Title: QCR1 Ubiquinol:cytochrome c oxidoreductase 50 kDa core 1 subunit, Chlamydomonas reinhardtii [A8J5P7]

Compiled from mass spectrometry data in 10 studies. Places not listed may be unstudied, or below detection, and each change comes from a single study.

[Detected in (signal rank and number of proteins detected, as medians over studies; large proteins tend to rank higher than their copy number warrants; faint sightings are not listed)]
cultured cells	rank 200 of 1900 (9 studies, middle half 160 to 340)

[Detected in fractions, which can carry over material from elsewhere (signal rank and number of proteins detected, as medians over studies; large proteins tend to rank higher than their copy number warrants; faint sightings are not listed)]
cultured cells, mitochondria	rank 28 of 600 (1 study)
chloroplasts, thylakoid membranes	rank 95 of 380 (1 study)